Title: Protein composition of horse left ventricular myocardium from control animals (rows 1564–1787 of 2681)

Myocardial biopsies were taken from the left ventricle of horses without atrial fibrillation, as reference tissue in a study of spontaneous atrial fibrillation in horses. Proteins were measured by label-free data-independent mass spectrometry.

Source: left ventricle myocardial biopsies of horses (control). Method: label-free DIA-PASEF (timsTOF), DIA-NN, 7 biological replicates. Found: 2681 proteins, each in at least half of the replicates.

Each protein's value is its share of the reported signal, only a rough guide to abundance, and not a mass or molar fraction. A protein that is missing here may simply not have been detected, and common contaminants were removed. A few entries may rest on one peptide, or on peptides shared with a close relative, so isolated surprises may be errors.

Gene,Protein id,Name,Amount (ppm)
NANS,F6YM24,N-acetylneuraminate synthase,37
PYGL,A0A9L0TSV9,Glycogen phosphorylase L,37
RPL36,A0A3Q2LT36,60S ribosomal protein L36,37
MIEN1,A0A5F5PVX9,Migration and invasion enhancer 1,37
PSMD14,A0A3Q2KQ99,"Isoform of A0A9L0TV28, Proteasome 26S subunit, non-ATPase 14",37
HMGB3,A0A3Q2GSH4,High mobility group box 3,37
POFUT2,A0A3Q2KSB0,GDP-fucose protein O-fucosyltransferase 2,37
GMPR2,A0A5F5PLT3,GMP reductase,37
ACTR3B,A0A3Q2H4T2,"Isoform of A0A3Q2HP51, Actin related protein 3B",37
TARS1,A0A9L0SZP2,Threonyl-tRNA synthetase 1,37
NHERF2,A0A9L0RJ85,"Isoform of A0A9L0TIZ2, SLC9A3 regulator 2",37
PFDN6,A0A9L0TDT4,Prefoldin subunit 6,37
NCL,A0A9L0RT25,"Isoform of F6X3K0, Nucleolin",37
PDXP,F6XPF7,Pyridoxal phosphatase,37
PPP2CA,A0A9L0STS1,Protein phosphatase 2 catalytic subunit alpha,37
TMOD1,A0A9L0RCX9,"Isoform of A0A9L0T5M2, Tropomodulin 1",37
FUBP1,A0A3Q2HI57,"Isoform of F6ZYU6, Far upstream element binding protein 1",37
LCP1,A0A3Q2GX59,"Isoform of A0A5F5Q0H5, Lymphocyte cytosolic protein 1",37
PHKB,A0A3Q2I231,"Isoform of F7CHY6, Phosphorylase b kinase regulatory subunit",36
MAT2B,A0A3Q2HF08,"Isoform of A0A3Q2GW29, Methionine adenosyltransferase 2 subunit beta",36
RAP1B,A0A5F5PF18,"RAP1B, member of RAS onco family",36
HACL1,A0A3Q2KZ54,"Isoform of F6WII8, 2-hydroxyacyl-CoA lyase 1",36
ASS1,A0A3Q2HRU5,Argininosuccinate synthase,36
COQ3,A0A9L0R060,"Coenzyme Q3, methyltransferase",36
PHKG1,A0A9L0QY46,Phosphorylase kinase catalytic subunit gamma 1,36
CFD,A0A3Q2LBP6,Complement factor D,36
ENSA,A0A9L0RIQ2,"Isoform of A0A9L0R4E0, Endosulfine alpha",36
LOC100061454,A0A3Q2HC22,"Isoform of A0A3Q2GWW8, Carbonyl reductase (NADPH)",36
DMAC2L,A0A9L0S894,Distal membrane arm assembly component 2 like,36
AP2B1,A0A3Q2LC82,"Isoform of A0A3Q2LQ45, AP complex subunit beta",36
SERPINH1,A0A9L0RZN5,"Isoform of F6PWV8, Serpin family H member 1",36
BTD,A0A9L0S9N2,Biotinidase,36
COL6A3,A0A3Q2GUU5,"Isoform of A0A5F5PTP6, Collagen type VI alpha 3 chain",36
GSS,A0A9L0TCI5,Glutathione synthetase,36
KAT6A,A0A9L0RPW0,Lysine acetyltransferase 6A,36
RPL10,A0A5F5PGK9,"Isoform of F7AYR2, Ribosomal protein L10",36
DDX39B,A0A5F5PW07,RNA helicase,36
VWA2,A0A3Q2H6Y3,"Isoform of A0A5F5PNB0, von Willebrand factor A domain containing 2",36
CEP104,A0A9L0RAJ9,"Isoform of F6XK23, Centrosomal protein 104",36
LANCL2,A0A9L0SGV1,"Isoform of A0A9L0TLG7, LanC like glutathione S-transferase 2",36
ABLIM1,A0A3Q2I868,"Isoform of A0A5F5PZR4, Actin binding LIM protein 1",36
C8A,A0A5F5PQS3,Complement C8 alpha chain,36
MAGOH,A0A9L0TLG9,"Mago homolog, exon junction complex subunit",36
CROCC,A0A3Q2L1U4,"Ciliary rootlet coiled-coil, rootletin",36
GALE,F6SUZ2,UDP-glucose 4-epimerase,36
HNRNPL,F6RTD6,Heteroous nuclear ribonucleoprotein L,36
SSBP1,F6RJN1,"Isoform of A0A9L0T9B7, Single-stranded DNA-binding protein",36
CDC37,F6SER6,"Isoform of A0A9L0S7L3, Hsp90 co-chaperone Cdc37",36
APOA4,A0A5F5PEE6,"Isoform of F6RZ27, Apolipoprotein E",35
ELAVL1,A0A9L0SQX3,ELAV like RNA binding protein 1,35
PGGT1B,A0A9L0SPP4,Protein geranylgeranyltransferase type I subunit beta,35
MAOB,A0A3Q2HJM6,"Isoform of A0A9L0SYZ1, Amine oxidase",35
RBBP7,A0A5F5Q0H4,"Isoform of F7BX37, RB binding protein 7, chromatin remodeling factor",35
VTN,F6V881,Vitronectin,35
HIF1AN,A0A9L0RSD6,"Isoform of F6WTY0, Hypoxia inducible factor 1 subunit alpha inhibitor",35
NT5C2,A0A3Q2GVX1,"Isoform of A0A3Q2HJ75, 5'-nucleotidase, cytosolic II",35
MDP1,A0A9L0RK53,"Isoform of F7AA29, Magnesium dependent phosphatase 1",35
FMC1,F6RYC9,Uncharacterized protein,35
COL1A1,A0A5F5Q281,"Isoform of A0A9L0RB71, Collagen type I alpha 1 chain",35
HAGHL,A0A9L0TCH1,Hydroxyacylglutathione hydrolase like,35
DFFA,F6QF18,DNA fragmentation factor subunit alpha,35
CAPZB,A0A9L0S1R2,"Isoform of A0A5F5PR53, Capping actin protein of muscle Z-line subunit beta",35
PPIL3,K9K2X2,"Isoform of F7D8B0, Peptidyl-prolyl cis-trans isomerase-like-like protein",35
DNAJB4,F6PM07,DnaJ heat shock protein family (Hsp40) member B4,35
LRP1,A0A3Q2IEU7,"Isoform of F6PMY4, LDL receptor related protein 1",35
A0A5F5PFM7,A0A5F5PFM7,"Isoform of A0A5F5PTR6, Ig-like domain-containing protein",35
MIPEP,A0A9L0RW30,"Isoform of A0A9L0TCU3, Mitochondrial intermediate peptidase",35
CELF2,A0A3Q2H103,"Isoform of F7BVK9, CUGBP Elav-like family member 2",35
ILK,A0A3Q2H733,"Isoform of A0A9L0S9G4, Integrin-linked protein kinase",35
RAB7A,A0A3Q2H195,"Isoform of A0A9L0SM62, RAB7A, member RAS onco family",35
EDNRA,A0A3Q2HSI2,Endothelin-1 receptor,35
TRAP1,A0A3Q2HWR4,"Isoform of A0A9L0RFV7, TNF receptor associated protein 1",35
KCTD12,A0A5F5PZS2,Potassium channel tetramerization domain containing 12,35
CNPY2,F7DEN7,Canopy FGF signaling regulator 2,34
DNAJC19,A0A9L0RIG4,"Isoform of A0A9L0RVC3, DnaJ heat shock protein family (Hsp40) member C19",34
PABPC1,A0A3Q2I1M9,"Isoform of A0A3Q2HKM4, Poly(A) binding protein cytoplasmic 1",34
SUMO1,A0A3Q2HP33,"Isoform of A0A9L0SSE9, Small ubiquitin like modifier 1",34
RPS26,F6YKH4,"Isoform of F6YKH4, Ribosomal protein S26",34
VPS25,H9H039,Vacuolar protein-sorting-associated protein 25,34
UAP1,A0A5F5PQT5,UDP-N-acetylglucosamine pyrophosphorylase 1,34
WDR13,A0A9L0RLU7,"Isoform of F6SFV9, WD repeat domain 13",34
LIMS1,A0A5F5PFW2,"Isoform of A0A9L0S8S1, LIM and senescent cell antigen-like-containing domain protein",34
SMPDL3B,A0A9L0SJF8,"Isoform of A0A9L0T0B4, Sphingomyelin phosphodiesterase acid like 3B",34
LTF,O77811,Lactotransferrin,34
TUBB2B,A0A5F5PM22,Tubulin beta chain,34
DCAF8,A0A9L0SWL8,"Isoform of F6T4G5, DDB1 and CUL4 associated factor 8",34
CIAO3,F6V0R3,Cytosolic iron-sulfur assembly component 3,34
ALDH16A1,A0A5F5PGK1,"Isoform of A0A9L0TI87, Aldehyde dehydrogenase 16 family member A1",34
SNCG,A0A3Q2LIG3,"Isoform of A0A9L0TEJ9, Synuclein gamma",34
EIF2S3B,F6QF52,protein-synthesizing GTPase,34
HEBP1,A0A9L0RVR8,Heme binding protein 1,34
COL6A6,A0A9L0RCL8,"Isoform of A0A9L0SGD3, Collagen type VI alpha 6 chain",34
EML1,A0A3Q2GTT7,"Isoform of A0A3Q2I5D1, EMAP like 1",33
GFUS,A0A9L0SGG2,GDP-L-fucose synthase,33
LIPT2,F6SZM7,"Putative lipoyltransferase 2, mitochondrial",33
NPEPL1,A0A3Q2GSY8,"Isoform of F7B8T0, Aminopeptidase like 1",33
DXO,A0A9L0T087,Decapping exoribonuclease,33
COL4A3,A0A5F5PQB0,"Isoform of A0A9L0SNX8, Collagen type IV alpha 3 chain",33
EXPH5,A0A5F5Q2W0,"Isoform of A0A9L0RX93, Exophilin 5",33
CMYA5,A0A3Q2HGQ7,Cardiomyopathy associated 5,33
HTRA2,F7DWY7,"Isoform of A0A9L0SD65, HtrA serine peptidase 2",33
SNRPD3,A0A9L0SSG2,Small nuclear ribonucleoprotein D3 polypeptide,33
SUGT1,A0A9L0TD53,"Isoform of A0A9L0S3F5, SGT1 homolog, MIS12 kinetochore complex assembly cochaperone",33
PTMS,A0A5F5PXG7,"Isoform of A0A9L0R2D4, Parathymosin",33
TESC,A0A9L0QX09,"Isoform of A0A3Q2I9A1, Tescalcin",33
RPL18A,A0A5F5PJG7,"Isoform of F7CVP9, Large ribosomal subunit protein eL20",33
SLC45A2,F6X9M6,"Isoform of A0A9L0RPV4, Solute carrier family 45 member 2",33
SF3B3,F7BGG8,Splicing factor 3b subunit 3,33
C7,A0A3Q2GVH2,"Isoform of A0A9L0TLN0, Complement C7",33
MAPK3,A0A5F5Q3S5,"Isoform of F7C0M6, Mitogen-activated protein kinase",33
SARDH,A0A3Q2I3R6,"Isoform of A0A5F5PZK4, Sarcosine dehydrogenase",33
THNSL2,A0A9L0RW41,"Isoform of F7AGQ3, Threonine synthase like 2",33
MRPL47,F7A5V3,Large ribosomal subunit protein uL29m,33
TRMT11,A0A3Q2GSB4,tRNA (guanine(10)-N2)-methyltransferase homolog,33
MYDGF,A0A5F5Q248,Uncharacterized protein,33
SPINK5,F6W1Z1,Serine peptidase inhibitor Kazal type 5,33
HOMER2,A0A9L0TC55,"Isoform of A0A9L0R7Y7, Homer scaffold protein 2",33
WAPL,A0A3Q2H8U0,"Isoform of F6SF39, WAPL cohesin release factor",32
MCAT,F6Z8Z2,Malonyl-CoA-acyl carrier protein transacylase,32
TH,F6QQR7,Tyrosine 3-monooxygenase,32
PTGES3L,A0A5F5PJR3,"Isoform of A0A9L0RZ10, Prostaglandin E synthase 3 like",32
NUDT19,A0A9L0TMY8,Nudix hydrolase 19,32
QTRT1,A0A9L0T223,Queuine tRNA-ribosyltransferase catalytic subunit 1,32
PLIN4,A0A3Q2LFC7,Perilipin 4,32
RRAS2,A0A9L0T2W0,"Isoform of A0A9L0SAB1, RAS related 2",32
COPS3,A0A5F5PWV6,"Isoform of F6U5X2, COP9 signalosome subunit 3",32
PDE3A,A0A3Q2GSQ9,Phosphodiesterase,32
TIMM21,A0A9L0T8J0,"Isoform of F6XI41, Translocase of inner mitochondrial membrane 21",32
CHMP5,A0A5F5PNR8,Charged multivesicular body protein 5,32
MCAM,A0A9L0R6M3,"Isoform of F6QTC2, Melanoma cell adhesion molecule",32
PSMB8,F6Z8V2,Proteasome subunit beta,32
EIF5,F6RT71,Eukaryotic translation initiation factor 5,32
TSNAX,A0A9L0TPT2,Translin associated factor X,31
GET3,A0A9L0RZ94,"Guided entry of tail-anchored proteins factor 3, ATPase",31
VNN1,A0A5F5PVM4,"Isoform of F6Z129, Vanin 1",31
TACC2,A0A3Q2GYQ9,"Isoform of A0A3Q2HTI7, Transforming acidic coiled-coil containing protein 2",31
EQMCE1,A0A3Q2HDW1,"Isoform of A0A3Q2GX72, MHC class I antigen 3.7",31
CAP1,A0A9L0R5P4,Cyclase associated actin cytoskeleton regulatory protein 1,31
F13A1,F6UZI2,Coagulation factor XIII A chain,31
RENBP,F7B0V7,N-acylglucosamine 2-epimerase,31
PPL,A0A9L0THM7,"Isoform of F7DK11, Periplakin",31
LAMA5,A0A9L0STW8,"Isoform of F7BXV9, Laminin subunit alpha 5",31
TSC22D2,A0A3Q2HRQ2,TSC22 domain family member 2,31
COQ7,F6YA13,"5-demethoxyubiquinone hydroxylase, mitochondrial",31
DBNL,A0A5F5PJ10,Drebrin like,31
EEF1E1,A0A9L0SA77,"Isoform of A0A9L0RG11, Eukaryotic translation elongation factor 1 epsilon 1",31
PDE6D,A0A9L0RTK2,"Isoform of A0A9L0TSC3, Phosphodiesterase 6D",31
CD34,F6S1S0,CD34 molecule,31
PPP1CC,A0A9L0R8T5,"Isoform of F7AYW3, Protein phosphatase 1 catalytic subunit gamma",31
ARMC1,F6X3R8,Armadillo repeat-containing protein 1,31
RPRD1B,A0A3Q2HIY4,"Isoform of A0A9L0TIH5, Regulation of nuclear pre-mRNA domain-containing protein",31
COQ10B,A0A9L0RDC1,Coenzyme Q10B,31
NAA50,A0A9L0SRU9,"N-alpha-acetyltransferase 50, NatE catalytic subunit",31
DKK3,A0A9L0RS10,"Isoform of F6WE78, Dickkopf WNT signaling pathway inhibitor 3",31
KTN1,F6X1H2,"Isoform of F6X680, Kinectin 1",30
CNPY3,A0A9L0S5S2,"Isoform of F7CNK7, Canopy FGF signaling regulator 3",30
PTGFRN,A0A3Q2H196,"Isoform of A0A3Q2I8G7, Prostaglandin F2 receptor inhibitor",30
SERF2,A0A9L0SR95,"Isoform of A0A5F5PH33, Uncharacterized protein",30
ECHDC1,A0A3Q2ICQ1,Ethylmalonyl-CoA decarboxylase 1,30
PRPSAP2,F6VDC9,Phosphoribosyl pyrophosphate synthetase associated protein 2,30
ATP1A2,A0A3Q2HT25,"Isoform of A0A3Q2KVK7, Sodium/potassium-transporting ATPase subunit alpha",30
EIF4EBP2,A0A3Q2H0M5,"Isoform of F6V9W9, Eukaryotic translation initiation factor 4E binding protein 2",30
A0A3Q2H7D5,A0A3Q2H7D5,Nudix hydrolase domain-containing protein,30
FUOM,A0A5F5PJV6,Fucose mutarotase,30
TIAL1,A0A9R1SLQ6,"Isoform of A0A3Q2I6E1, TIA1 cytotoxic granule associated RNA binding protein like 1",30
SERPINA6,A0A9L0R6S7,"Isoform of F7DRS2, Serpin family A member 6",30
APOOL,F6Y0U3,MICOS complex subunit,30
NUDT21,A0A9L0R2V1,Nudix hydrolase 21,30
PODXL,A0A3Q2IG74,Podocalyxin,30
BAG6,A0A9L0R2V0,BAG cochaperone 6,30
SERPINA7,F6ZRF6,Serpin family A member 7,30
SEPTIN6,A0A3Q2H0H9,Septin,30
ATP6V1B2,F6Y4J0,Vacuolar proton pump subunit B,30
RDH13,A0A9L0RBG7,"Isoform of F6VQ31, Retinol dehydrogenase 13",30
PIPOX,F7DBT6,sarcosine oxidasee (formaldehyde-forming),30
SLC25A24,A0A3Q2I4Z4,Solute carrier family 25 member 24,30
THNSL1,A0A9L0S567,"Isoform of A0A9L0RS26, Threonine synthase like 1",30
LCN2,A0A3Q2HN87,"Isoform of A0A9L0SLH9, Lipocalin 2",30
PPM1E,A0A9L0S3I5,"Isoform of F6TCY7, Protein phosphatase, Mg2+/Mn2+ dependent 1E",30
AGRN,A0A3Q2HH68,"Isoform of A0A3Q2I311, Agrin",30
AFDN,A0A3Q2H5Q7,"Isoform of A0A3Q2L1F7, Afadin, adherens junction formation factor",30
MYLK,A0A3Q2H2B2,"Myosin light chain kinase, smooth muscle",30
DYNC1LI1,F7DBE9,Dynein light intermediate chain,30
LOC100051370,A0A3Q2I4V9,Myosin light chain 12B,29
EXOG,F6U0J4,Exo/endonuclease G,29
PDK3,A0A9L0RJ45,Pyruvate dehydrogenase kinase 3,29
TMED10,A0A9L0TEG8,Transmembrane p24 trafficking protein 10,29
RPL22,A0A9L0RBY0,Ribosomal protein L22,29
SSB,A0A3Q2LRH9,"Isoform of A0A9L0S4G1, Lupus La protein-like protein",29
PCNA,F6R950,Proliferating cell nuclear antigen,29
APOA2,P83704,Apolipoprotein A-II,29
C1QB,A0A9L0S5C9,"Isoform of F7BUV8, Complement C1q B chain",29
HSPH1,A0A5F5PI06,Heat shock protein family H (Hsp110) member 1,29
LOC100054282,A0A3Q2LAY6,"Isoform of F6Z5Z4, Peptidyl-prolyl cis-trans isomerase E",29
HNRNPA0,A0A3Q2I5N9,Heterogeneous nuclear ribonucleoprotein A0,29
LOC106780831,A0A9L0T3F0,medium-chain acyl-CoA ligase,29
HARS2,A0A3Q2KQC4,"Isoform of A0A9L0RXP9, histidine--tRNA ligase",29
HSPBP1,F6U276,HSPA (Hsp70) binding protein 1,29
SDSL,A0A9L0SJN5,"Isoform of A0A3Q2LE78, Serine dehydratase like",29
CLINT1,A0A3Q2H832,"Isoform of A0A3Q2HGJ5, Clathrin interactor 1",29
VAMP3,A0A5F5PIH7,Vesicle associated membrane protein 3,29
RAB18,A0A3Q2KIZ6,Ras-related protein Rab-18,29
UFSP1,A0A9L0TAN9,Uncharacterized protein,29
HSPA12A,A0A3Q2LCD0,Heat shock protein family A (Hsp70) member 12A,29
REELD1,A0A9L0SHV9,"Isoform of A0A9L0TNH3, Reeler domain containing 1",29
EIF3H,A0A3Q2HMN6,"Isoform of A0A9L0TIV4, Eukaryotic translation initiation factor 3 subunit H",29
KLC1,A0A3Q2GU98,"Isoform of A0A9L0RPB1, Kinesin light chain",29
MPPED2,A0A9L0SBP1,"Isoform of F7DY29, Metallophosphoesterase domain containing 2",29
STRN,A0A3Q2H6U2,Striatin,28
ERP29,A0A9L0RSF5,Endoplasmic reticulum protein 29,28
DMD,A0A9L0RJK9,Dystrophin,28
CA3,P07450,Carbonic anhydrase 3,28
RRAD,A0A9L0RA78,"RRAD, Ras related glycolysis inhibitor and calcium channel regulator",28
ACAD9,A0A9L0SIX4,Acyl-CoA dehydrogenase family member 9,28
H2AZ2,A0A3Q2HGB0,"Isoform of A0A5F5PRD9, Histone H2A",28
LYPLA2,A0A9L0R495,"Isoform of A0A9L0TQK4, Lysophospholipase 2",28
MRPL11,A0A9L0SJX3,Mitochondrial ribosomal protein L11,28
IL20RB,F6WFB5,"Isoform of A0A5F5PPH3, Cytoplasmic protein",28
COL18A1,F6XNR9,Collagen type XVIII alpha 1 chain,28
IGFBP3,A0A9L0RH73,Insulin like growth factor binding protein 3,28
RPS5,A0A5F5PQJ7,Ribosomal protein S5,28
LOC100049912,A0A9L0TLX3,"Isoform of F6XQN7, RAP1A, member of RAS onco family",28
DCTN6,A0A9L0QZC5,"Isoform of F6Z2T8, Dynactin subunit 6",28
LAMP2,F6ZAT6,"Isoform of A0A3Q2GWY0, Lysosomal associated membrane protein 2",28